## Gtpbp4 (Nucleolar GTP-binding protein 1) in Cricetulus griseus

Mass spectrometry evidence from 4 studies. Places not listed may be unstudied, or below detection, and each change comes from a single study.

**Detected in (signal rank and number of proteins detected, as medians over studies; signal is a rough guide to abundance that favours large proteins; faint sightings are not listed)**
CHO-K1GS cells; rank 240 of 4700 (1 study)
CHO-K1 cells; rank 590 of 4400 (3 studies, 550 to 1000)
CHO cells; rank 490 of 1100 (1 study)